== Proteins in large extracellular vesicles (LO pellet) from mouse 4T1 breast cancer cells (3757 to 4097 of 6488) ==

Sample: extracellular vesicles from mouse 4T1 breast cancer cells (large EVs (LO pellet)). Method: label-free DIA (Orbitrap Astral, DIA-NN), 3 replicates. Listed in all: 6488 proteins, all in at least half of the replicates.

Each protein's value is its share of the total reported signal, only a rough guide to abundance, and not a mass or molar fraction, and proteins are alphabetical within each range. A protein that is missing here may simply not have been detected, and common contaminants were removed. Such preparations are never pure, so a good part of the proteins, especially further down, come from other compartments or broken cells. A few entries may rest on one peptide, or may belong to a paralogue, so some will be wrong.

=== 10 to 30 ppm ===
ATP-binding cassette sub-family B member 6 (Abcb6): usual location: cell membrane and mitochondrion; Alpha/beta hydrolase domain-containing protein 17A (Abhd17a): usual location: cell membrane and endosome membrane; Tartrate-resistant acid phosphatase type 5 (Acp5): usual location: lysosome; Probable inactive tRNA-specific adenosine deaminase-like protein 3 (Adat3); Adenylate cyclase type 3 (Adcy3): usual location: cell membrane and cell projection; All-trans-retinol dehydrogenase [NAD(+)] ADH7 (Adh7): usual location: cytoplasm; Acireductone dioxygenase (Adi1): usual location: cytoplasm and nucleus; Aldo-keto reductase family 1 member C13 (Akr1c13); Aldehyde dehydrogenase 1A1 (Aldh1a1): usual location: cytoplasm and cytosol; GDP-Man:Man(3)GlcNAc(2)-PP-Dol alpha-1,2-mannosyltransferase (Alg11): usual location: endoplasmic reticulum; Apoptotic protease-activating factor 1 (Apaf1): usual location: cytoplasm; Methylthioribulose-1-phosphate dehydratase (Apip): usual location: cytoplasm; ADP-ribosylation factor-related protein 1 (Arfrp1): usual location: Golgi; Arginase-2, mitochondrial (Arg2): usual location: mitochondrion; Rho GTPase-activating protein 12 (Arhgap12); Rho GTPase-activating protein 26 (Arhgap26): usual location: cell junction and focal adhesion; Rho GTPase-activating protein 32 (Arhgap32): usual location: postsynaptic density and cell projection; Rho GTPase-activating protein 42 (Arhgap42); AT-rich interactive domain-containing protein 1A (Arid1a): usual location: nucleus.
Activating signal cointegrator 1 complex subunit 1 (Ascc1): usual location: nucleus; Activating signal cointegrator 1 complex subunit 3 (Ascc3): usual location: nucleus and cytoplasm; Tether containing UBX domain for GLUT4 (Aspscr1): usual location: endomembrane system and endoplasmic reticulum; Autophagy-related protein 16-1 (Atg16l1): usual location: cytoplasm and preautophagosomal structure membrane; Autophagy-related protein 2 homolog A (Atg2a): usual location: preautophagosomal structure membrane and lipid droplet; Sodium/potassium-transporting ATPase subunit alpha-4 (Atp1a4): usual location: cell membrane; B9 domain-containing protein 1 (B9d1): usual location: cytoplasm and cytoskeleton; BCAS3 microtubule associated cell migration factor (Bcas3): usual location: nucleus and cytoplasm; B-cell lymphoma/leukemia 10 (Bcl10): usual location: cytoplasm and membrane raft; Biogenesis of lysosome-related organelles complex 1 subunit 2 (Bloc1s2): usual location: cytoplasm and cytoskeleton; Biogenesis of lysosome-related organelles complex 1 subunit 4 (Bloc1s4): usual location: cytoplasm; Bridge-like lipid transfer protein family member 1 (Bltp1): usual location: cell membrane and endoplasmic reticulum; BCL2/adenovirus E1B 19 kDa protein-interacting protein 3-like (Bnip3l): usual location: nucleus and endoplasmic reticulum; BLOC-1-related complex subunit 5 (Borcs5): usual location: lysosome; B box and SPRY domain-containing protein (Bspry): usual location: cytoplasm and membrane; Protein BUD31 homolog (Bud31): usual location: nucleus; C1GALT1-specific chaperone 1 (C1galt1c1): usual location: membrane; Calcium/calmodulin-dependent protein kinase kinase 2 (Camkk2): usual location: nucleus and cytoplasm; Calpain-7 (Capn7): usual location: nucleus.
Caspase-7 (Casp7): usual location: cytoplasm and cytosol; Chromobox protein homolog 1 (Cbx1): usual location: nucleus; Girdin (Ccdc88a): usual location: cell membrane and cytoplasm; Serine/threonine-protein kinase MRCK gamma (Cdc42bpg): usual location: cytoplasm; Cyclin-dependent kinase 7 (Cdk7): usual location: nucleus and cytoplasm; Protein CDV3 (Cdv3): usual location: cytoplasm; MICOS complex subunit Mic25 (Chchd6): usual location: mitochondrion; Chitinase domain-containing protein 1 (Chid1): usual location: secreted and lysosome; Choline/ethanolamine kinase (Chkb); Rab proteins geranylgeranyltransferase component A 2 (Chml): usual location: cytoplasm and cytosol; Chloride intracellular channel protein 5 (Clic5): usual location: Golgi and cytoplasm; ATP-dependent Clp protease proteolytic subunit, mitochondrial (Clpp): usual location: mitochondrion; ATP-dependent clpX-like chaperone, mitochondrial (Clpx): usual location: mitochondrion; N-acylneuraminate cytidylyltransferase (Cmas): usual location: nucleus; Cytochrome c oxidase assembly protein COX20, mitochondrial (Cox20): usual location: mitochondrion; Cleavage and polyadenylation specificity factor subunit 3 (Cpsf3): usual location: nucleus; EF-hand calcium-binding domain-containing protein 4B (Cracr2a): usual location: cytoplasm and cytoskeleton; Crooked neck-like protein 1 (Crnkl1): usual location: nucleus; Peroxisomal carnitine O-octanoyltransferase (Crot): usual location: peroxisome.
Casein kinase I isoform epsilon (Csnk1e): usual location: cytoplasm and nucleus; Uncharacterized protein C6orf47 homolog (D17h6s53e); D-2-hydroxyglutarate dehydrogenase, mitochondrial (D2hgdh): usual location: mitochondrion; DDB1- and CUL4-associated factor 5 (Dcaf5); Diacylglycerol O-acyltransferase 1 (Dgat1): usual location: endoplasmic reticulum; Deoxyhypusine synthase (Dhps); Putative pre-mRNA-splicing factor ATP-dependent RNA helicase DHX32 (Dhx32): usual location: nucleus and mitochondrion; ATP-dependent RNA helicase DHX58 (Dhx58): usual location: cytoplasm; DnaJ homolog subfamily B member 12 (Dnajb12): usual location: endoplasmic reticulum and nucleus; UDP-N-acetylglucosamine--dolichyl-phosphate N-acetylglucosaminephosphotransferase (Dpagt1): usual location: endoplasmic reticulum; Protein DPCD (Dpcd); Zinc finger protein ubi-d4 (Dpf2): usual location: nucleus and cytoplasm; Diphthine methyl ester synthase (Dph5); Dysbindin (Dtnbp1): usual location: cytoplasm and cytoplasmic vesicle membrane; EEF1A lysine methyltransferase 2 (Eef1akmt2): usual location: cytoplasm and nucleus; EF-hand calcium-binding domain-containing protein 14 (Efcab14); Epidermal growth factor receptor (Egfr): usual location: cell membrane and endoplasmic reticulum; Interferon-induced, double-stranded RNA-activated protein kinase (Eif2ak2): usual location: cytoplasm and nucleus; Very long chain fatty acid elongase 1 (Elovl1): usual location: endoplasmic reticulum.
Exostosin-like 2 (Extl2): usual location: endoplasmic reticulum; Protein FAM241B (Fam241b): usual location: membrane; Protein FAM43A (Fam43a); F-box/LRR-repeat protein 15 (Fbxl15): usual location: cytoplasm; F-box only protein 3 (Fbxo3): usual location: nucleus; F-box/WD repeat-containing protein 11 (Fbxw11): usual location: cytoplasm and nucleus; Ferrochelatase, mitochondrial (Fech): usual location: mitochondrion; Protein fem-1 homolog B (Fem1b): usual location: cytoplasm and nucleus; Acidic fibroblast growth factor intracellular-binding protein (Fibp): usual location: nucleus and endomembrane system; Acyl-coenzyme A diphosphatase FITM2 (Fitm2): usual location: endoplasmic reticulum; FAD-dependent oxidoreductase domain-containing protein 1 (Foxred1): usual location: mitochondrion; Folylpolyglutamate synthase, mitochondrial (Fpgs): usual location: mitochondrion and cytoplasm; RNA-binding protein FUS (Fus): usual location: nucleus; FYVE and coiled-coil domain-containing protein 1 (Fyco1): usual location: cytoplasmic vesicle and autophagosome; GA-binding protein alpha chain (Gabpa): usual location: nucleus; GRIP and coiled-coil domain-containing protein 2 (Gcc2): usual location: cytoplasm and Golgi; Glucose-fructose oxidoreductase domain-containing protein 1 (Gfod1): usual location: secreted; Gamma-glutamyl hydrolase (Ggh): usual location: secreted and extracellular space; D-glucuronyl C5-epimerase (Glce): usual location: Golgi.
Glycosyltransferase 8 domain-containing protein 1 (Glt8d1): usual location: membrane; Glutamine synthetase (Glul): usual location: cytoplasm and cytosol; Cytokine-like nuclear factor N-PAC (Glyr1): usual location: nucleus and chromosome; Glucosamine-6-phosphate deaminase 2 (Gnpda2): usual location: cytoplasm; Golgin subfamily A member 5 (Golga5): usual location: Golgi; Golgi integral membrane protein 4 (Golim4): usual location: Golgi and endosome membrane; Protein GPR108 (Gpr108): usual location: Golgi; Probable glutathione peroxidase 8 (Gpx8): usual location: membrane; Protein C10 (Grcc10): usual location: cytoplasm; Glutamate receptor ionotropic, NMDA 3B (Grin3b): usual location: cell membrane and postsynaptic cell membrane; Glycogen synthase kinase-3 alpha (Gsk3a); Glutathione S-transferase C-terminal domain-containing protein (Gstcd): usual location: cytoplasm; Glutathione S-transferase Mu 1 (Gstm1): usual location: cytoplasm; Glutathione S-transferase theta-3 (Gstt3): usual location: cytoplasm; Guanylate kinase (Guk1): usual location: photoreceptor inner segment and cytoplasm; HBS1-like protein (Hbs1l): usual location: cytoplasm; Histone deacetylase 7 (Hdac7): usual location: nucleus and cytoplasm; HEAT repeat-containing protein 6 (Heatr6); Protein HGH1 homolog (Hgh1).
Protein-cysteine N-palmitoyltransferase HHAT (Hhat): usual location: endoplasmic reticulum and Golgi; Adenosine 5'-monophosphoramidase HINT2 (Hint2): usual location: mitochondrion; Huntingtin-interacting protein 1-related protein (Hip1r): usual location: cytoplasm and perinuclear region; High mobility group protein HMG-I/HMG-Y (Hmga1): usual location: nucleus and chromosome; Heterogeneous nuclear ribonucleoprotein U-like protein 1 (Hnrnpul1): usual location: nucleus; Heat shock factor-binding protein 1 (Hsbp1): usual location: nucleus; Interferon-induced protein 44 (Ifi44): usual location: cytoplasm; Tyrosine-protein kinase JAK2 (Jak2): usual location: endomembrane system and cytoplasm; Jupiter microtubule associated homolog 2 (Jpt2): usual location: cytoplasm and nucleus; Transcription factor JunB (Junb): usual location: nucleus; KN motif and ankyrin repeat domain-containing protein 2 (Kank2): usual location: cytoplasm and mitochondrion; KN motif and ankyrin repeat domain-containing protein 3 (Kank3); Kinesin-like protein KIF21A (Kif21a): usual location: cytoplasm and cytoskeleton; DNA/RNA-binding protein KIN17 (Kin): usual location: nucleus and cytoplasm; LanC-like protein 2 (Lancl2): usual location: nucleus and cytoplasm; Ribosomal biogenesis protein LAS1L (Las1l): usual location: nucleus and nucleolus; Inner nuclear membrane protein Man1 (Lemd3): usual location: nucleus; G-protein coupled receptor-associated protein LMBRD2 (Lmbrd2): usual location: cell membrane; Low-density lipoprotein receptor-related protein 8 (Lrp8): usual location: cell membrane and secreted.
Leucine-rich repeat-containing protein 7 (Lrrc7): usual location: cytoplasm and postsynaptic density; LRRN4 C-terminal-like protein (Lrrn4cl): usual location: membrane; Latent-transforming growth factor beta-binding protein 2 (Ltbp2): usual location: secreted and extracellular space; Putative RNA-binding protein Luc7-like 1 (Luc7l); ADP-ribose glycohydrolase MACROD1 (Macrod1): usual location: nucleus; Epididymis-specific alpha-mannosidase (Man2b2): usual location: secreted; Beta-mannosidase (Manba): usual location: lysosome; Mitogen-activated protein kinase kinase kinase 5 (Map3k5): usual location: cytoplasm and endoplasmic reticulum; MAP kinase-activated protein kinase 2 (Mapkapk2): usual location: cytoplasm and nucleus; Matrilin-2 (Matn2): usual location: secreted; Methylcrotonoyl-CoA carboxylase subunit alpha, mitochondrial (Mccc1): usual location: mitochondrion; tRNA (guanine-N(7)-)-methyltransferase (Mettl1): usual location: nucleus; Mitochondrial fission factor (Mff): usual location: mitochondrion and peroxisome; Major facilitator superfamily domain-containing protein 6 (Mfsd6): usual location: membrane; Probable E3 ubiquitin-protein ligase MID2 (Mid2): usual location: cytoplasm and cytoskeleton; Migration and invasion enhancer 1 (Mien1): usual location: cytoplasm and cytosol; Multiple inositol polyphosphate phosphatase 1 (Minpp1): usual location: endoplasmic reticulum and secreted; Mitochondrial intermediate peptidase (Mipep): usual location: mitochondrion; E3 ubiquitin-protein ligase makorin-1 (Mkrn1).
Stromelysin-1 (Mmp3): usual location: secreted and extracellular space; Mitochondrial pyruvate carrier 2 (Mpc2): usual location: mitochondrion; Large ribosomal subunit protein uL1m (Mrpl1): usual location: mitochondrion; Large ribosomal subunit protein uL13m (Mrpl13): usual location: mitochondrion; Large ribosomal subunit protein uL2m (Mrpl2): usual location: mitochondrion; Large ribosomal subunit protein uL22m (Mrpl22): usual location: mitochondrion; Large ribosomal subunit protein mL41 (Mrpl41): usual location: mitochondrion; Large ribosomal subunit protein mL45 (Mrpl45): usual location: mitochondrion; Large ribosomal subunit protein mL46 (Mrpl46): usual location: mitochondrion; Large ribosomal subunit protein mL50 (Mrpl50): usual location: mitochondrion; Small ribosomal subunit protein bS6m (Mrps6): usual location: mitochondrion; Mitochondrial ribosome-associated GTPase 1 (Mtg1): usual location: mitochondrion; Translation initiation factor IF-2, mitochondrial (Mtif2): usual location: mitochondrion; Phosphatidylinositol-3-phosphate phosphatase MTMR1 (Mtmr1): usual location: cell membrane and cytoplasm; Myotubularin-related protein 9 (Mtmr9): usual location: cytoplasm and cell projection; Microsomal triglyceride transfer protein large subunit (Mttp): usual location: endoplasmic reticulum and Golgi; Mevalonate kinase (Mvk): usual location: cytoplasm and peroxisome; Arylamine N-acetyltransferase 2 (Nat2): usual location: cytoplasm; NCK-interacting protein with SH3 domain (Nckipsd): usual location: nucleus.
Nucleoporin NDC1 (Ndc1): usual location: nucleus and nuclear pore complex; NADH dehydrogenase [ubiquinone] 1 alpha subcomplex assembly factor 2 (Ndufaf2): usual location: mitochondrion; NADH dehydrogenase [ubiquinone] 1 alpha subcomplex assembly factor 3 (Ndufaf3): usual location: nucleus and mitochondrion; Adaptin ear-binding coat-associated protein 1 (Necap1): usual location: cytoplasmic vesicle and clathrin-coated vesicle membrane; Protein NEDD1 (Nedd1): usual location: cytoplasm and cytoskeleton; Neudesin (Nenf): usual location: secreted and extracellular space; NF-kappa-B inhibitor beta (Nfkbib): usual location: cytoplasm and nucleus; Glycylpeptide N-tetradecanoyltransferase 2 (Nmt2): usual location: cytoplasm and membrane; Nucleolar complex protein 4 homolog (Noc4l): usual location: nucleus and nucleolus; Neurogenic locus notch homolog protein 1 (Notch1): usual location: cell membrane and late endosome membrane; Atrial natriuretic peptide receptor 3 (Npr3): usual location: cell membrane; Cancer-related nucleoside-triphosphatase homolog (Ntpcr); NudC domain-containing protein 3 (Nudcd3); Nucleoporin Nup43 (Nup43): usual location: chromosome and centromere; Nucleoporin p58/p45 (Nup58): usual location: nucleus and nuclear pore complex; Nuclear pore complex protein Nup88 (Nup88): usual location: nucleus and nuclear pore complex; 2-oxoglutarate and iron-dependent oxygenase domain-containing protein 3 (Ogfod3): usual location: membrane; Oxidoreductase NAD-binding domain-containing protein 1 (Oxnad1); PAN2-PAN3 deadenylation complex catalytic subunit Pan2 (Pan2): usual location: cytoplasm and p-body.
Pantothenate kinase 1 (Pank1): usual location: nucleus and nucleolus; Poly(ADP-ribose) glycohydrolase (Parg): usual location: nucleus; Pericentriolar material 1 protein (Pcm1): usual location: cytoplasm and cytoskeleton; PH-interacting protein (Phip): usual location: nucleus; Phosphorylase b kinase regulatory subunit alpha, skeletal muscle isoform (Phka1): usual location: cell membrane; Phytanoyl-CoA dioxygenase domain-containing protein 1 (Phyhd1); PIH1 domain-containing protein 1 (Pih1d1): usual location: nucleus; Phosphatidylinositol 4,5-bisphosphate 3-kinase catalytic subunit alpha isoform (Pik3ca); Phosphatidylinositol 3-kinase regulatory subunit beta (Pik3r2); Peptidyl-prolyl cis-trans isomerase NIMA-interacting 4 (Pin4): usual location: nucleus and nucleolus; Phosphatidylinositol 4-phosphate 5-kinase type-1 alpha (Pip5k1a): usual location: cell membrane and cytoplasm; Perilipin-2 (Plin2): usual location: membrane and lipid droplet; Phosphomevalonate kinase (Pmvk): usual location: cytoplasm and cytosol; Pyridoxine-5'-phosphate oxidase (Pnpo); GDP-fucose protein O-fucosyltransferase 2 (Pofut2): usual location: endoplasmic reticulum and Golgi; Liprin-alpha-2 (Ppfia2): usual location: cytoplasm and cell surface; Palmitoyl-protein thioesterase 1 (Ppt1): usual location: lysosome and secreted; Peptidylprolyl isomerase domain and WD repeat-containing protein 1 (Ppwd1): usual location: nucleus; Lysosomal Pro-X carboxypeptidase (Prcp): usual location: lysosome.
DNA primase small subunit (Prim1); 5'-AMP-activated protein kinase subunit beta-1 (Prkab1); cAMP-dependent protein kinase catalytic subunit alpha (Prkaca): usual location: cytoplasm and cell membrane; Protein arginine N-methyltransferase 3 (Prmt3): usual location: cytoplasm and cytosol; Prostaglandin reductase-3 (Ptgr3): usual location: peroxisome; Protein-tyrosine kinase 2-beta (Ptk2b): usual location: cytoplasm and perinuclear region; Tyrosine-protein phosphatase non-receptor type 14 (Ptpn14): usual location: cytoplasm and cytoskeleton; Pseudouridylate synthase 1 homolog (Pus1): usual location: nucleus and cytoplasm; Pyridine nucleotide-disulfide oxidoreductase domain-containing protein 2 (Pyroxd2): usual location: mitochondrion; Rab11 family-interacting protein 1 (Rab11fip1): usual location: recycling endosome and cytoplasmic vesicle; Ras-related protein Rab-6B (Rab6b): usual location: Golgi and endoplasmic reticulum; Rab GTPase-binding effector protein 1 (Rabep1): usual location: cytoplasm and early endosome; Ral GTPase-activating protein subunit alpha-1 (Ralgapa1): usual location: cytoplasm and nucleus; Ras-related protein Rap-2a (Rap2a): usual location: midbody and cell projection; RNA-binding protein 8A (Rbm8a): usual location: nucleus and cytoplasm; RNA-binding motif, single-stranded-interacting protein 2 (Rbms2): usual location: nucleus; RNA 3'-terminal phosphate cyclase-like protein (Rcl1): usual location: nucleus and nucleolus; Proto-oncogene c-Rel (Rel): usual location: nucleus; RAB11-binding protein RELCH (Relch): usual location: recycling endosome and Golgi.
RalBP1-associated Eps domain-containing protein 1 (Reps1): usual location: membrane and clathrin-coated pit; Man(5)GlcNAc(2)-PP-dolichol translocation protein RFT1 (Rft1): usual location: endoplasmic reticulum; Rhomboid-related protein 2 (Rhbdl2): usual location: cell membrane; Rhophilin-2 (Rhpn2): usual location: cytoplasm and perinuclear region; E3 ubiquitin-protein ligase RMND5A (Rmnd5a): usual location: nucleus and nucleoplasm; E3 ubiquitin-protein ligase RNF126 (Rnf126): usual location: cytoplasm and nucleus; E3 ubiquitin-protein ligase RNF14 (Rnf14): usual location: cytoplasm and nucleus; RNA-binding protein with serine-rich domain 1 (Rnps1): usual location: nucleus and cytoplasm; Reactive oxygen species modulator 1 (Romo1): usual location: mitochondrion; Ribosome production factor 2 homolog (Rpf2): usual location: nucleus and nucleolus; Ribonucleoside-diphosphate reductase subunit M2 (Rrm2): usual location: cytoplasm and nucleus; RRP12-like protein (Rrp12): usual location: nucleus and nucleolus; RNA polymerase-associated protein RTF1 homolog (Rtf1): usual location: nucleus and nucleoplasm; Rhotekin (Rtkn); Scavenger receptor class F member 2 (Scarf2): usual location: membrane; Secernin-1 (Scrn1): usual location: cytoplasm; Stromal cell-derived factor 2-like protein 1 (Sdf2l1): usual location: endoplasmic reticulum; Epimerase family protein SDR39U1 (Sdr39u1); Selenoprotein F (Selenof): usual location: endoplasmic reticulum.
Semaphorin-4B (Sema4b): usual location: membrane; SEC14 domain and spectrin repeat-containing protein 1 (Sestd1); Splicing factor 3B subunit 5 (Sf3b5): usual location: nucleus; Protein Shroom2 (Shroom2): usual location: apical cell membrane and cell junction; Suppressor of IKBKE 1 (Sike1): usual location: cytoplasm; Signal-induced proliferation-associated 1-like protein 1 (Sipa1l1): usual location: cytoplasm and cytoskeleton; Solute carrier family 15 member 4 (Slc15a4): usual location: lysosome and endosome membrane; Long-chain fatty acid transport protein 4 (Slc27a4): usual location: endoplasmic reticulum; Solute carrier family 35 member B1 (Slc35b1): usual location: endoplasmic reticulum; Zinc transporter ZIP13 (Slc39a13): usual location: Golgi and cytoplasmic vesicle membrane; Choline transporter-like protein 3 (Slc44a3): usual location: membrane; Solute carrier family 66 member 3 (Slc66a3): usual location: membrane; Sodium/hydrogen exchanger 8 (Slc9a8): usual location: Golgi and endosome; Nonsense-mediated mRNA decay factor SMG5 (Smg5): usual location: cytoplasm and nucleus; Nonsense-mediated mRNA decay factor SMG8 (Smg8); Synaptosomal-associated protein 29 (Snap29): usual location: cytoplasm and Golgi; Synaptosomal-associated protein 47 (Snap47): usual location: endomembrane system and cytoplasm; U1 small nuclear ribonucleoprotein C (Snrpc): usual location: nucleus; SNW domain-containing protein 1 (Snw1): usual location: nucleus.
Sorting nexin-4 (Snx4): usual location: early endosome and early endosome membrane; Sorbin and SH3 domain-containing protein 1 (Sorbs1): usual location: cell junction and adherens junction; Spastin (Spast): usual location: membrane and endoplasmic reticulum; Protein sprouty homolog 1 (Spry1): usual location: cytoplasm and membrane; Sulfide:quinone oxidoreductase, mitochondrial (Sqor): usual location: mitochondrion; Serine/arginine-rich splicing factor 5 (Srsf5): usual location: nucleus; Double-stranded RNA-binding protein Staufen homolog 2 (Stau2): usual location: cytoplasm and nucleus; STING ER exit protein (Steep1): usual location: cytoplasm and endoplasmic reticulum; Serine/threonine-protein kinase 16 (Stk16): usual location: cytoplasm and perinuclear region; DNA repair protein SWI5 homolog (Swi5): usual location: nucleus; Synaptojanin-1 (Synj1): usual location: cytoplasm and perinuclear region; Translational activator of cytochrome c oxidase 1 (Taco1): usual location: mitochondrion; Tax1-binding protein 1 homolog (Tax1bp1): usual location: cytoplasm and mitochondrion; TBC1 domain family member 13 (Tbc1d13): usual location: membrane and cytoplasm; TBC1 domain family member 5 (Tbc1d5): usual location: endosome membrane and cytoplasmic vesicle; TBC1 domain family member 8B (Tbc1d8b): usual location: cytoplasm and cytosol; Tubulin-specific chaperone E (Tbce): usual location: cytoplasm and cytoskeleton; Treacle protein (Tcof1): usual location: nucleus and nucleolus; TGF-beta receptor type-1 (Tgfbr1): usual location: cell membrane and cell junction.
Thyroid hormone receptor-associated protein 3 (Thrap3): usual location: nucleus and nucleoplasm; Thiamine-triphosphatase (Thtpa): usual location: cytoplasm; Cytotoxic granule associated RNA binding protein TIA1 (Tia1): usual location: nucleus and cytoplasm; Thymidine kinase, cytosolic (Tk1): usual location: cytoplasm; TLC domain-containing protein 1 (Tlcd1): usual location: cell membrane; Toll-like receptor 3 (Tlr3): usual location: endoplasmic reticulum and endosome membrane; Transmembrane and coiled-coil domain-containing protein 6 (Tmco6): usual location: membrane; Transmembrane protein 254 (Tmem254): usual location: membrane; Transmembrane protease serine 4 (Tmprss4): usual location: cell membrane and secreted; Tumor necrosis factor alpha-induced protein 2 (Tnfaip2); Torsin-3A (Tor3a): usual location: cytoplasm and endoplasmic reticulum; Two pore calcium channel protein 1 (Tpcn1): usual location: lysosome and endosome membrane; Tumor protein p63-regulated gene 1-like protein (Tprg1l): usual location: cytoplasmic vesicle and secretory vesicle; TNF receptor-associated factor 1 (Traf1): usual location: cytoplasm; TNF receptor-associated factor 6 (Traf6): usual location: cytoplasm and cell cortex; E3 ubiquitin-protein ligase TRAF7 (Traf7): usual location: cytoplasmic vesicle and cytoplasm; Trafficking protein particle complex subunit 10 (Trappc10): usual location: Golgi; Tripartite motif-containing protein 3 (Trim3): usual location: cytoplasm and early endosome; E3 ubiquitin-protein ligase TRIM32 (Trim32): usual location: cytoplasm.
Triple functional domain protein (Trio): usual location: cytoplasm and cell projection; E3 ubiquitin-protein ligase TRIP12 (Trip12): usual location: nucleus and nucleoplasm; Transient receptor potential cation channel subfamily M member 7 (Trpm7): usual location: cell membrane and cytoplasmic vesicle membrane; Pre-rRNA-processing protein TSR1 homolog (Tsr1): usual location: nucleus and nucleolus; Thiosulfate sulfurtransferase (Tst): usual location: mitochondrion; Tetratricopeptide repeat protein 39B (Ttc39b); Tetratricopeptide repeat protein 7A (Ttc7a): usual location: cytoplasm and cell membrane; Non-receptor tyrosine-protein kinase TYK2 (Tyk2); Ubiquitin-associated domain-containing protein 2 (Ubac2): usual location: endoplasmic reticulum; Ubiquitin-associated protein 2-like (Ubap2l): usual location: nucleus and chromosome; Ubiquitin-protein ligase E3B (Ube3b): usual location: postsynaptic density; Ubiquitin domain-containing protein UBFD1 (Ubfd1); E3 ubiquitin-protein ligase UBR5 (Ubr5): usual location: nucleus and cytoplasm; Protein unc-119 homolog B (Unc119b): usual location: cell projection and cilium; Ubiquitin carboxyl-terminal hydrolase 39 (Usp39): usual location: nucleus; Ubiquitin carboxyl-terminal hydrolase 43 (Usp43); Protein UXT (Uxt): usual location: cytoplasm and nucleus; Vacuolar protein sorting-associated protein 37A (Vps37a): usual location: late endosome membrane and nucleus; WD repeat and FYVE domain-containing protein 3 (Wdfy3): usual location: nucleus and cytoplasm.
WD repeat and HMG-box DNA-binding protein 1 (Wdhd1): usual location: nucleus and nucleoplasm; WD repeat-containing protein 18 (Wdr18): usual location: nucleus and nucleolus; WD repeat-containing protein 3 (Wdr3): usual location: nucleus and nucleolus; WD repeat-containing protein 37 (Wdr37): usual location: cytoplasm and nucleus; WD repeat-containing protein 44 (Wdr44): usual location: cytoplasm and cytosol; WD repeat-containing protein 82 (Wdr82): usual location: nucleus and chromosome; WD repeat-containing protein 91 (Wdr91): usual location: early endosome membrane and late endosome membrane; WD repeat domain phosphoinositide-interacting protein 1 (Wipi1): usual location: Golgi and endosome; XIAP-associated factor 1 (Xaf1): usual location: cytoplasm and nucleus; Solute carrier family 53 member 1 (Xpr1): usual location: cell membrane; X-ray repair cross-complementing protein 5 (Xrcc5): usual location: nucleus and nucleolus; Tyrosine--tRNA ligase, mitochondrial (Yars2): usual location: mitochondrion; Zinc finger C2HC domain-containing protein 1A (Zc2hc1a); Zinc finger CCHC domain-containing protein 8 (Zcchc8): usual location: nucleus and nucleoplasm; Palmitoyltransferase ZDHHC5 (Zdhhc5): usual location: cell membrane; Zinc finger FYVE domain-containing protein 1 (Zfyve1): usual location: Golgi and endoplasmic reticulum; Protein ZNRD2 (Znrd2): usual location: cytoplasm; Zinc finger SWIM domain-containing protein 8 (Zswim8): usual location: cytoplasm and cytosol.